Title: Mus musculus Zp3 (Zona pellucida sperm-binding protein 3) [P10761]

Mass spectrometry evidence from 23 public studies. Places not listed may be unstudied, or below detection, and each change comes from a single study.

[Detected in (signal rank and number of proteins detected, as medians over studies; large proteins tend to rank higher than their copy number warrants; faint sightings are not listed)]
* blastocyst; #4 of 3600 (2 studies, 3 to 4)
* MII oocytes; #8 of 3800 (4 studies, 5 to 600)
* late 1-cell embryo; #10 of 5200 (2 studies, 4 to 16)
* late 2-cell embryo; #14 of 5200 (2 studies, 4 to 23)
* mini-oocytes; #15 of 6000 (1 study)
* ovary; #91 of 6900 (2 studies, 43 to 140)
* oocytes and preimplantation embryos; #63 of 2600 (1 study)
* morula; #120 of 3300 (3 studies, 4 to 330)
* germinal vesicle oocytes; #150 of 3800 (2 studies, 33 to 270)
* oocytes; #110 of 2000 (9 studies, middle half 6 to 270)
* full-grown oocytes; #180 of 3200 (2 studies, 150 to 220)
* 8-cell embryo; #250 of 3400 (2 studies, 6 to 490)
* 4-cell embryo; #280 of 1700 (4 studies, 4 to 710)
* metaphase II oocytes; #280 of 1600 (1 study)
* 2-cell embryo; #360 of 1800 (2 studies, 210 to 510)
* 1-cell embryo; #560 of 2000 (2 studies, 200 to 920)
* orthotopic ovarian tumor; #520 of 930 (1 study)

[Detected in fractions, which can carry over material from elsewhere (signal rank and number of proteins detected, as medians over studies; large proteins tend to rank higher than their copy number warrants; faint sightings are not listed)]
* embryonic stem cells, cell surface; #210 of 1000 (1 study)

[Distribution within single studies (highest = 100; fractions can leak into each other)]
* late 2-cell embryo 100, morula 88, 4-cell embryo 86, late 1-cell embryo 83, down to blastocyst 47

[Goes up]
* 4F mini-oocytes (day 21) vs in vivo fully grown oocytes [oocyte-like cells (mini-oocytes) induced in culture from mouse embryonic stem cells vs fully grown oocytes collected from ovaries of mice]: 5.8-fold (n=3)
* 8F mini-oocytes (day 21) vs in vivo fully grown oocytes [oocyte-like cells (mini-oocytes) induced in culture from mouse embryonic stem cells vs fully grown oocytes collected from ovaries of mice]: 5.7-fold (n=3)
* postnatal day 5 vs day 2 [oocytes isolated from mouse ovaries]: 53-fold (n=6)

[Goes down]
* zona pellucida removed vs with zona pellucida [metaphase II oocytes of mice]: 70-fold (n=3)
* metaphase I vs germinal vesicle stage [fully grown oocytes of adult mice]: 2.1-fold (n=2)